**SLC2A9 (Solute carrier family 2, facilitated glucose transporter member 9) in Homo sapiens**

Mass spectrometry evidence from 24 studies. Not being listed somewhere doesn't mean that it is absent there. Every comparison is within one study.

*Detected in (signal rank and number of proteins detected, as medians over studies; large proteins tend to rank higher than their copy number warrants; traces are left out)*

  kidney [#2300 of 4500 (3 studies, 2200 to 2400)]
  kidney cortex [#3000 of 6200 (1 study)]
  monocyte-derived macrophages [#2900 of 4300 (1 study)]
  liver [#3600 of 6000 (3 studies, 3200 to 3800)]
  hepatocytes [#3400 of 5200 (1 study)]
  skin organoid epidermis [#4000 of 7100 (1 study)]
  iPSC-derived macrophages [#4600 of 9100 (1 study)]
  kidney tubulointerstitium [#4000 of 6800 (1 study)]
  HepG2 cells [#4800 of 8300 (4 studies, 4200 to 5500)]
  organotypic epidermis [#4700 of 6700 (1 study)]
  N/TERT-1 keratinocytes [#4800 of 6900 (1 study)]

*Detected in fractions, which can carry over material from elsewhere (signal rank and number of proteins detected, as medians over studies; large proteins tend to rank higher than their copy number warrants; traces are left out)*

  THP-1 cells, cell surface [#140 of 540 (1 study)]

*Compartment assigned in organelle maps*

  plasma membrane [THP-1 cells]

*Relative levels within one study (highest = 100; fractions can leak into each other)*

  TOM-1 cells cell surface 100, SEM cells cell surface 7, BEL-1 cells cell surface 6, BV-173 cells cell surface 5

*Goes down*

  large cell neuroendocrine carcinoma vs adenocarcinoma [early-stage non-small cell lung cancer tumours]: 1.3× (n=10)
  interleukin-4 (M2a polarisation) vs M-CSF-only control [surface proteins of human monocyte-derived macrophages differentiated in culture from CD14+ blood monocytes]: 2.2× (n=2)
  20 nm ammonium gold nanoparticles (15 µg/mL, 24 h) vs untreated [undifferentiated human THP-1 monocytic cells]: 2.4× (n=3)